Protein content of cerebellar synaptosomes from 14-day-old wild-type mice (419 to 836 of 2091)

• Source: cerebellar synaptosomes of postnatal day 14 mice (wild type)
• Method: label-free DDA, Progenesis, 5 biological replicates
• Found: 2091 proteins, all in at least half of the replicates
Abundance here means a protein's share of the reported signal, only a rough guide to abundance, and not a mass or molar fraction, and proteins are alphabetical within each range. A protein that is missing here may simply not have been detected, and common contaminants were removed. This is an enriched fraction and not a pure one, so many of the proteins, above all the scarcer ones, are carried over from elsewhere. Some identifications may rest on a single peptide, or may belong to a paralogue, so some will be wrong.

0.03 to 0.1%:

| Gene | Accession | Annotated in |
| --- | --- | --- |
| Abcd3 | P55096 | peroxisome |
| Acaa1a | Q921H8 | peroxisome |
| Acat2 | Q8CAY6 | cytoplasm and cytosol |
| Aco1 | P28271 | cytoplasm and cytosol |
| Acsl6 | Q91WC3 | mitochondrion and peroxisome |
| Actr2 | P61161 | cytoplasm and cytoskeleton |
| Akr1a1 | Q9JII6 | cytoplasm and cytosol |
| Asrgl1 | Q8C0M9 | cytoplasm |
| Atp6v1e1 | P50518 | apical cell membrane and cytoplasmic vesicle |
| Bin1 | O08539 | nucleus and cytoplasm |
| Capza2 | P47754 |  |
| Cd81 | P35762 | cell membrane and basolateral cell membrane |
| Ckap5 | A2AGT5 | cytoplasm and cytoskeleton |
| Cmpk1 | Q9DBP5 | nucleus and cytoplasm |
| Cotl1 | Q9CQI6 | cytoplasm and cytoskeleton |
| Cox6a1 | P43024 | mitochondrion |
| Cox7a2l | Q61387 | mitochondrion |
| Ctnnd2 | O35927 | nucleus and cell junction |
| Cyrib | Q921M7 | membrane and mitochondrion |
| Ddah1 | Q9CWS0 |  |
| Ddx3x | Q62167 | cell membrane and nucleus |
| Dync1li1 | Q8R1Q8 | cytoplasm and chromosome |
| Eef1g | Q9D8N0 |  |
| Farp1 | F8VPU2 | cell membrane and synapse |
| Fkbp4 | P30416 | cytoplasm and cytosol |
| Gja1 | P23242 | cell membrane and cell junction |
| Glod4 | Q9CPV4 | mitochondrion |
| Gna11 | P21278 | cell membrane and cytoplasm |
| Gnai1 | B2RSH2 | nucleus and cytoplasm |
| Gnai3 | Q9DC51 | cytoplasm and cell membrane |
| Gng12 | Q9DAS9 | cell membrane |
| Gpr158 | Q8C419 | cell membrane and postsynaptic cell membrane |
| Grb2 | Q60631 | nucleus and cytoplasm |
| Hsph1 | Q61699 | cytoplasm and nucleus |
| Jpt1 | P97825 | nucleus and cytoplasm |
| Kif5b | Q61768 | cytoplasm and cytoskeleton |
| Kpnb1 | P70168 | cytoplasm and nucleus |
| Mapre2 | Q8R001 | cytoplasm and cytoskeleton |
| Mthfd1 | Q922D8 | cytoplasm |
| Nap1l1 | P28656 | nucleus and cytoplasm |
| Napa | Q9DB05 | cell membrane |
| Napg | Q9CWZ7 | membrane and Golgi |
| Ndufa10 | Q99LC3 | mitochondrion |
| Ndufa5 | Q9CPP6 | mitochondrion |
| Ndufb3 | Q9CQZ6 | mitochondrion |
| Ndufb5 | Q9CQH3 | mitochondrion |
| Ndufb6 | Q3UIU2 | mitochondrion |
| Nme2 | Q01768 | cytoplasm and cell projection |
| Nptn | P97300 | cell membrane and postsynaptic density |
| Oat | P29758 | mitochondrion |
| Pabpc1 | P29341 | cytoplasm and stress granule |
| Palm | Q9Z0P4 | cell membrane and cell projection |
| Pcca | Q91ZA3 | mitochondrion |
| Pcsk1n | Q9QXV0 | secreted and Golgi |
| Pgd | Q9DCD0 | cytoplasm |
| Plcb1 | Q9Z1B3 | nucleus and cytoplasm |
| Ppa1 | Q9D819 | cytoplasm |
| Ppfia3 | P60469 | cytoplasm and cytoplasmic vesicle |
| Ppp1r9b | Q6R891 | cytoplasm and cytoskeleton |
| Prkcsh | O08795 | endoplasmic reticulum |
| Psmd2 | Q8VDM4 |  |
| Ptges3 | Q9R0Q7 | cytoplasm |
| Rab1b | Q9D1G1 | cytoplasm and membrane |
| Rab6a | P35279 | Golgi and cytoplasmic vesicle |
| Rpl23a | P62751 | cytoplasm and nucleus |
| Rpl7a | P12970 | cytoplasm |
| Rpl8 | P62918 | cytoplasm |
| Rpn1 | Q91YQ5 | endoplasmic reticulum |
| Rrbp1 | Q99PL5 | endoplasmic reticulum |
| Shank1 | D3YZU1 | cytoplasm and synapse |
| Slc6a11 | P31650 | cell membrane |
| Strap | Q9Z1Z2 | cytoplasm and nucleus |
| Stx7 | O70439 | early endosome membrane |
| Sv2b | Q8BG39 | cytoplasmic vesicle and secretory vesicle |
| Tcp1 | P11983 | cytoplasm and cytosol |
| Timm8a1 | Q9WVA2 | mitochondrion |
| Tmod2 | Q9JKK7 | cytoplasm and cytoskeleton |
| Vamp2 | P63044 | cytoplasmic vesicle and secretory vesicle |
| Wdr47 | Q8CGF6 | cytoplasm and cytoskeleton |

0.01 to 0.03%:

| Gene | Accession | Annotated in |
| --- | --- | --- |
| Abhd16a | Q9Z1Q2 | membrane |
| Abi1 | Q8CBW3 | cytoplasm and nucleus |
| Abi2 | P62484 | cell projection and lamellipodium |
| Ablim1 | Q8K4G5 | cytoplasm and cytoskeleton |
| Acad8 | Q9D7B6 | mitochondrion |
| Acad9 | Q8JZN5 | mitochondrion |
| Acadl | P51174 | mitochondrion |
| Acadm | P45952 | mitochondrion |
| Acot7 | Q91V12 | cytoplasm and cytosol |
| Acox1 | Q9R0H0 | peroxisome |
| Acsl3 | Q9CZW4 | mitochondrion and peroxisome |
| Adam22 | Q9R1V6 | cell membrane and cell projection |
| Add2 | Q9QYB8 | cytoplasm and cytoskeleton |
| Add3 | Q9QYB5 | cytoplasm and cytoskeleton |
| Ado | Q6PDY2 |  |
| Adss2 | P46664 | cytoplasm and mitochondrion |
| Afdn | Q9QZQ1 | cell junction and adherens junction |
| Agpat3 | Q9D517 | endoplasmic reticulum and nucleus |
| Ahsa1 | Q8BK64 | cytoplasm and cytosol |
| Ak2 | Q9WTP6 | mitochondrion |
| Alcam | Q61490 | cell membrane and cell projection |
| Aldh4a1 | Q8CHT0 | mitochondrion |
| Ap1b1 | O35643 | cytoplasmic vesicle and clathrin-coated vesicle membrane |
| Ap3d1 | O54774 | cytoplasm and Golgi |
| Ap3s1 | Q9DCR2 | Golgi and cytoplasmic vesicle membrane |
| Apoe | P08226 | secreted and extracellular space |
| Apoo | Q9DCZ4 | mitochondrion and endoplasmic reticulum |
| Apool | Q78IK4 | mitochondrion |
| App | P12023 | cell membrane and membrane |
| Appl1 | Q8K3H0 | early endosome membrane and nucleus |
| Arf5 | P84084 | Golgi and cytoplasm |
| Arhgef33 | Q8BW86 |  |
| Arhgef7 | Q9ES28 | cell junction and focal adhesion |
| Arpc1a | Q9R0Q6 | cytoplasm and cytoskeleton |
| Arpc5 | Q9CPW4 | cytoplasm and cytoskeleton |
| Atad3a | Q925I1 | mitochondrion |
| Atcay | Q8BHE3 | cell projection and axon |
| Atic | Q9CWJ9 | cytoplasm and cytosol |
| Atox1 | O08997 |  |
| Atp1b3 | P97370 | apical cell membrane and basolateral cell membrane |
| Atp5if1 | O35143 | mitochondrion |
| Atp6v1c1 | Q9Z1G3 | cytoplasmic vesicle and secretory vesicle |
| Atp6v1h | Q8BVE3 | cytoplasmic vesicle and clathrin-coated vesicle membrane |
| Atp8a1 | P70704 | cytoplasmic vesicle and secretory vesicle |
| Baiap2 | Q8BKX1 | cytoplasm and membrane |
| Banf1 | O54962 | nucleus and chromosome |
| Bcl2l13 | P59017 | mitochondrion |
| Blvrb | Q923D2 | cytoplasm |
| Ca8 | P28651 |  |
| Cacna2d1 | O08532 | membrane and cell membrane |
| Cacna2d2 | Q6PHS9 | membrane |
| Cad | B2RQC6 | cytoplasm and nucleus |
| Cadps | Q80TJ1 | synapse and cytoplasmic vesicle |
| Calb2 | Q08331 | synapse and cell projection |
| Camk4 | P08414 | cytoplasm and nucleus |
| Capn2 | O08529 | cytoplasm and cell membrane |
| Capza1 | P47753 | cytoplasm and cytoskeleton |
| Cask | O70589 | nucleus and cytoplasm |
| Caskin1 | Q6P9K8 | cytoplasm |
| Cbr1 | P48758 | cytoplasm |
| Cd200 | O54901 | cell membrane |
| Cdc37 | Q61081 | cytoplasm |
| Cdc42bpb | Q7TT50 | cytoplasm and cell membrane |
| Cdv3 | Q4VAA2 | cytoplasm |
| Cep170 | Q6A065 | cytoplasm and cytoskeleton |
| Cfl2 | P45591 | nucleus and cytoplasm |
| Chchd2 | Q9D1L0 | nucleus and mitochondrion |
| Chl1 | P70232 | cell membrane and secreted |
| Chmp4b | Q9D8B3 | cytoplasm and cytosol |
| Chmp5 | Q9D7S9 | cytoplasm and cytosol |
| Clic4 | Q9QYB1 | cytoplasm and cytoskeleton |
| Clta | O08585 | cytoplasmic vesicle membrane and membrane |
| Cntnap1 | O54991 | membrane and cell junction |
| Cntnap2 | Q9CPW0 | membrane and cell projection |
| Cops8 | Q8VBV7 | cytoplasm and nucleus |
| Coro1a | O89053 | cytoplasm and cytoskeleton |
| Coro1c | Q9WUM4 | cell membrane and cell projection |
| Cox5b | P19536 | mitochondrion |
| Cox6c | Q9CPQ1 | mitochondrion |
| Cpe | Q00493 | cytoplasmic vesicle and secretory vesicle |
| Cplx1 | P63040 | cytoplasm and cytosol |
| Crk | Q64010 | cytoplasm and cell membrane |
| Crkl | P47941 |  |
| Csnk2b | P67871 | nucleus |
| Ctnna1 | P26231 | cytoplasm and cytoskeleton |
| Ctnna2 | Q61301 | cell membrane and cytoplasm |
| Ctnnd1 | P30999 | cell junction and adherens junction |
| Ctsb | P10605 | lysosome and melanosome |
| Ctsd | P18242 | lysosome and melanosome |
| Cttn | Q60598 | cytoplasm and cytoskeleton |
| Cxadr | P97792 | cell membrane and basolateral cell membrane |
| Cyb5a | P56395 | endoplasmic reticulum and microsome membrane |
| Cyfip2 | Q5SQX6 | cytoplasm and nucleus |
| Cyp51a1 | Q8K0C4 | endoplasmic reticulum and microsome membrane |
| Dcakd | Q8BHC4 |  |
| Dclk2 | Q6PGN3 | cytoplasm and cytoskeleton |
| Decr1 | Q9CQ62 | mitochondrion |
| Diras2 | Q5PR73 | cell membrane |
| Dlg2 | Q91XM9 | cell membrane and postsynaptic density |
| Dlg3 | P70175 |  |
| Dnaja1 | P63037 | membrane and cytoplasm |
| Dnajc5 | P60904 | cytoplasm and cytosol |
| Dnajc6 | Q80TZ3 | cytoplasmic vesicle and clathrin-coated vesicle |
| Dnm3 | Q8BZ98 | cytoplasm and cytoskeleton |
| Dst | Q91ZU6 | cytoplasm and cytoskeleton |
| Dstn | Q9R0P5 |  |
| Dynll2 | Q9D0M5 | cytoplasm and cytoskeleton |
| Dynlrb1 | P62627 | cytoplasm and cytoskeleton |
| Eci1 | P42125 | mitochondrion |
| Eci2 | Q9WUR2 | mitochondrion and peroxisome |
| Eef1a2 | P62631 | endoplasmic reticulum |
| Efhd2 | Q9D8Y0 | membrane raft |
| Eif2s3x | Q9Z0N1 | cytoplasm and cytosol |
| Eif4a1 | P60843 | cytoplasm and perinuclear region |
| Eif4a2 | P10630 |  |
| Eif5a2 | Q8BGY2 | cytoplasm and nucleus |
| Eloc | P83940 | nucleus |
| Epb41l2 | O70318 | cytoplasm and cytoskeleton |
| Ephb2 | P54763 | cell membrane and cell projection |
| Epn1 | Q80VP1 | cytoplasm and cell membrane |
| Eprs1 | Q8CGC7 | cytoplasm and cytosol |
| Eps8 | Q08509 | cytoplasm and cell cortex |
| Erp29 | P57759 | endoplasmic reticulum and melanosome |
| Ezr | P26040 | apical cell membrane and cell projection |
| Fabp3 | P11404 | cytoplasm |
| Fis1 | Q9CQ92 | mitochondrion and peroxisome |
| Flot1 | O08917 | cell membrane and endosome |
| Flot2 | Q60634 | cell membrane and membrane |
| Fscn1 | Q61553 | cytoplasm and cytosol |
| Fxyd6 | Q9D164 | cell membrane |
| G6pdx | Q00612 | cytoplasm and cytosol |
| Gabbr2 | Q80T41 | cell membrane and postsynaptic cell membrane |
| Gars1 | Q9CZD3 | cytoplasm and mitochondrion |
| Gdap1l1 | Q8VE33 |  |
| Gk | Q64516 | mitochondrion and nucleus |
| Glo1 | Q9CPU0 |  |
| Gls | D3Z7P3 | mitochondrion and cytoplasm |
| Gmfb | Q9CQI3 |  |
| Gna13 | P27601 | membrane and melanosome |
| Gnb5 | P62881 | membrane |
| Gpd1l | Q3ULJ0 | cytoplasm |
| Gphn | Q8BUV3 | postsynaptic cell membrane and cell membrane |
| Gpm6b | P35803 | membrane and cell membrane |
| Gpsm1 | Q6IR34 | cytoplasm and cytosol |
| Gria1 | P23818 | cell membrane and endoplasmic reticulum |
| Gria2 | P23819 | cell membrane and postsynaptic cell membrane |
| Gsk3b | Q9WV60 | cytoplasm and nucleus |
| Gsn | P13020 | cytoplasm and cytoskeleton |
| Gstm1 | P10649 | cytoplasm |
| Hacd3 | Q8K2C9 | endoplasmic reticulum |
| Hadhb | Q99JY0 | mitochondrion and endoplasmic reticulum |
| Hagh | Q99KB8 | mitochondrion and cytoplasm |
| Hibch | Q8QZS1 | mitochondrion |
| Hip1 | Q8VD75 | cytoplasm and nucleus |
| Hmgcs1 | Q8JZK9 | cytoplasm |
| Homer3 | Q99JP6 | cytoplasm and postsynaptic density |
| Hpcal1 | P62748 | membrane |
| Hsd17b12 | O70503 | endoplasmic reticulum |
| Iars2 | Q8BIJ6 | mitochondrion |
| Igsf21 | Q7TNR6 | postsynaptic cell membrane |
| Igsf3 | Q6ZQA6 | membrane |
| Iqsec1 | Q8R0S2 | cytoplasm and nucleus |
| Kgd4 | Q9CQX8 | mitochondrion |
| Kif1a | P33173 | cytoplasm and cytoskeleton |
| Kif2a | P28740 | cytoplasm and cytoskeleton |
| Klc2 | O88448 | cytoplasm and cytoskeleton |
| Ktn1 | Q61595 | endoplasmic reticulum |
| Lancl2 | Q9JJK2 | nucleus and cytoplasm |
| Lap3 | Q9CPY7 | cytoplasm |
| Letm1 | Q9Z2I0 | mitochondrion |
| Lonp1 | Q8CGK3 | mitochondrion |
| Ly6h | Q9WUC3 | cell membrane |
| Madd | Q80U28 | cell membrane and cytoplasm |
| Map1lc3b | Q9CQV6 | cytoplasmic vesicle and autophagosome membrane |
| Mapk1 | P63085 | cytoplasm and cytoskeleton |
| Marchf5 | Q3KNM2 | mitochondrion and endoplasmic reticulum |
| Mcu | Q3UMR5 | mitochondrion |
| Mgst3 | Q9CPU4 | mitochondrion |
| Mmut | P16332 | mitochondrion and cytoplasm |
| Mpst | Q99J99 | cytoplasm and mitochondrion |
| Mrpl12 | Q9DB15 | mitochondrion |
| Msn | P26041 | cell membrane and cytoplasm |
| Mtcl3 | Q6NZL0 | membrane |
| Mtdh | Q80WJ7 | endoplasmic reticulum and nucleus |
| Naca | Q60817 | cytoplasm and nucleus |
| Naxe | Q8K4Z3 | mitochondrion and secreted |
| Ncam2 | O35136 | cell membrane |
| Nckap1 | P28660 | cell membrane and cell projection |
| Ndrg4 | Q8BTG7 | cytoplasm and cytosol |
| Ndufa6 | Q9CQZ5 | mitochondrion |
| Ndufa7 | Q9Z1P6 | mitochondrion |
| Ndufb1 | P0DN34 | mitochondrion |
| Ndufb11 | O09111 | mitochondrion |
| Ndufs4 | Q9CXZ1 | mitochondrion |
| Nebl | Q9DC07 | cytoplasm |
| Necap1 | Q9CR95 | cytoplasmic vesicle and clathrin-coated vesicle membrane |
| Nedd4 | P46935 | cytoplasm and nucleus |
| Nefm | P08553 | cytoplasm and cytoskeleton |
| Nipsnap1 | O55125 | mitochondrion |
| Nlgn2 | Q69ZK9 | cell membrane and postsynaptic cell membrane |
| Nln | Q91YP2 | mitochondrion and cytoplasm |
| Nos1 | Q9Z0J4 | cell membrane and sarcolemma |
| Nptx1 | Q62443 | secreted and cytoplasmic vesicle |
| Nrxn1 | Q9CS84 | presynaptic cell membrane |
| Nt5c | Q9JM14 | cytoplasm |
| Nt5dc3 | Q3UHB1 |  |
| Nucb1 | Q02819 | Golgi and cytoplasm |
| Numbl | O08919 | cytoplasm |
| Ogt | Q8CGY8 | cytoplasm and nucleus |
| Osbp | Q3B7Z2 | cytoplasm and cytosol |
| Pa2g4 | P50580 | cytoplasm and nucleus |
| Pak1 | O88643 | cytoplasm and cell junction |
| Pak2 | Q8CIN4 | cytoplasm and nucleus |
| Pcmt1 | P23506 | cytoplasm and cytosol |
| Pcp2 | P12660 |  |
| Pdap1 | Q3UHX2 |  |
| Pdcd6ip | Q9WU78 | cytoplasm and cytosol |
| Pdhx | Q8BKZ9 | mitochondrion |
| Pdia4 | P08003 | endoplasmic reticulum and melanosome |
| Pdxp | P60487 | cytoplasm and cytosol |
| Pfn1 | P62962 | cytoplasm and cytoskeleton |
| Pgam5 | Q8BX10 | mitochondrion |
| Pgm1 | Q9D0F9 | cytoplasm |
| Pgrmc1 | O55022 | microsome membrane and endoplasmic reticulum |
| Phyhip | Q8K0S0 |  |
| Phyhipl | Q8BGT8 |  |
| Pitpna | P53810 | cytoplasm and nucleus |
| Pitpnc1 | Q8K4R4 | cytoplasm and nucleus |
| Pitrm1 | Q8K411 | mitochondrion |
| Pkp4 | Q68FH0 | cell junction and desmosome |
| Pmpcb | Q9CXT8 | mitochondrion |
| Ppfia2 | Q8BSS9 | cytoplasm and cell surface |
| Ppp2ca | P63330 | cytoplasm and nucleus |
| Ppp2r2a | Q6P1F6 |  |
| Ppp3cb | P48453 | cytoplasm |
| Prdx3 | P20108 | mitochondrion and cytoplasm |
| Prep | Q9QUR6 | cytoplasm |
| Prkaca | P05132 | cytoplasm and cell membrane |
| Prkar1a | Q9DBC7 | cell membrane |
| Prkce | P16054 | cytoplasm and cytoskeleton |
| Prnp | P04925 | cell membrane and Golgi |
| Prrt2 | E9PUL5 | cell membrane and presynaptic cell membrane |
| Psap | Q61207 | secreted and lysosome |
| Psma3 | O70435 | cytoplasm and nucleus |
| Psma7 | Q9Z2U0 | cytoplasm and nucleus |
| Psmb1 | O09061 | cytoplasm and nucleus |
| Psmb2 | Q9R1P3 | cytoplasm and nucleus |
| Psmb5 | O55234 | cytoplasm and nucleus |
| Psmc4 | P54775 | cytoplasm and nucleus |
| Psmc6 | P62334 | cytoplasm and nucleus |
| Psmd4 | O35226 |  |
| Psmd6 | Q99JI4 |  |
| Pura | P42669 | nucleus |
| Pycr2 | Q922Q4 | cytoplasm and mitochondrion |
| Qdpr | Q8BVI4 |  |
| Rab10 | P61027 | cytoplasmic vesicle membrane and Golgi |
| Rab18 | P35293 | endoplasmic reticulum and Golgi |
| Rab35 | Q6PHN9 | cell membrane and membrane |
| Rab3c | P62823 | cell membrane |
| Rab5c | P35278 | cell membrane and early endosome membrane |
| Rala | P63321 | cell membrane and cleavage furrow |
| Ran | P62827 | nucleus and cytoplasm |
| Rap1b | Q99JI6 | cell membrane and cytoplasm |
| Rdx | P26043 | cell membrane and cytoplasm |
| Rgs7 | O54829 | cytoplasm and cytosol |
| Rida | P52760 | cytoplasm and nucleus |
| Rmdn3 | Q3UJU9 | mitochondrion and cytoplasm |
| Rnh1 | Q91VI7 | cytoplasm and nucleus |
| Rpl12 | P35979 | cytoplasm |
| Rpl15 | Q9CZM2 | cytoplasm |
| Rpl19 | P84099 | cytoplasm |
| Rpl22 | P67984 | cytoplasm |
| Rpl27a | P14115 | cytoplasm |
| Rpl3 | P27659 | nucleus and nucleolus |
| Rpl35 | Q6ZWV7 | cytoplasm |
| Rpl5 | P47962 | cytoplasm and nucleus |
| Rpl6 | P47911 | cytoplasm and cytosol |
| Rpl7 | P14148 | cytoplasm |
| Rpn2 | Q9DBG6 | endoplasmic reticulum |
| Rps14 | P62264 | cytoplasm and nucleus |
| Rps16 | P14131 | cytoplasm and nucleus |
| Rps19 | Q9CZX8 | cytoplasm and nucleus |
| Rps3a | P97351 | cytoplasm and nucleus |
| Rps6 | P62754 | cytoplasm and nucleus |
| Rps6ka1 | P18653 | nucleus and cytoplasm |
| Rpsa | P14206 | cell membrane and cytoplasm |
| Samm50 | Q8BGH2 | mitochondrion and cytoplasm |
| Sarm1 | Q6PDS3 | cytoplasm and cell projection |
| Sars1 | P26638 | cytoplasm and nucleus |
| Scamp3 | O35609 | membrane |
| Septin2 | P42208 | cytoplasm and cytoskeleton |
| Septin4 | P28661 | cytoplasm and cell projection |
| Septin6 | Q9R1T4 | cytoplasm and cytoskeleton |
| Septin8 | Q8CHH9 | cytoplasm and cytoskeleton |
| Sgta | Q8BJU0 | cytoplasm and nucleus |
| Sh3glb1 | Q9JK48 | cytoplasm and Golgi |
| Shank2 | Q80Z38 | apical cell membrane and cytoplasm |
| Sirt2 | Q8VDQ8 | nucleus and cytoplasm |
| Slc12a2 | P55012 | basolateral cell membrane |
| Slc25a11 | Q9CR62 | mitochondrion |
| Slc25a22 | Q9D6M3 | mitochondrion |
| Slc25a5 | P51881 | mitochondrion and membrane |
| Slc38a3 | Q9DCP2 | cell membrane and basolateral cell membrane |
| Slc7a5 | Q9Z127 | apical cell membrane and cell membrane |
| Snd1 | Q78PY7 | cytoplasm and nucleus |
| Snx27 | Q3UHD6 | early endosome membrane and cytoplasm |
| Sorbs1 | Q62417 | cell junction and adherens junction |
| Stmn2 | P55821 | cytoplasm and perinuclear region |
| Stoml2 | Q99JB2 | cell membrane and mitochondrion |
| Strn | O55106 | cytoplasm and membrane |
| Suclg2 | Q9Z2I8 | mitochondrion |
| Syncrip | Q7TMK9 | nucleus and nucleoplasm |
| Timm9 | Q9WV98 | mitochondrion |
| Tjp2 | Q9Z0U1 | cell junction and adherens junction |
| Tln2 | Q71LX4 | cytoplasm and cell junction |
| Tmed10 | Q9D1D4 | endoplasmic reticulum and Golgi |
| Tmsb4x | P20065 | cytoplasm and cytoskeleton |
| Tpm3 | P21107 | cytoplasm and cytoskeleton |
| Trap1 | Q9CQN1 | mitochondrion |
| Trim2 | Q9ESN6 | cytoplasm |
| Tsn | Q62348 | cytoplasm and nucleus |
| Ttyh1 | Q9D3A9 | cell membrane |
| Tuba4a | P68368 | cytoplasm and cytoskeleton |
| Twf1 | Q91YR1 | cytoplasm and cytoskeleton |
| Txn | P10639 | nucleus and cytoplasm |
| Txnl1 | Q8CDN6 | cytoplasm and nucleus |
| Ube2l3 | P68037 | nucleus and cytoplasm |
| Ube2v1 | Q9CZY3 | nucleus |
| Ubr4 | A2AN08 | cytoplasm and cytoskeleton |
| Usp9x | P70398 | cytoplasm and cytosol |
| Vars1 | Q9Z1Q9 |  |
| Vps26b | Q8C0E2 | cytoplasm and membrane |
| Vsnl1 | P62761 |  |
| Wars1 | P32921 | cytoplasm |
| Wasf1 | Q8R5H6 | cytoplasm and cytoskeleton |
| Xkr7 | Q5GH64 | cell membrane |
| Ykt6 | Q9CQW1 | cytoplasm and cytosol |
| Zbtb18 | Q9WUK6 | nucleus |
| Zc2hc1a | Q8BJH1 |  |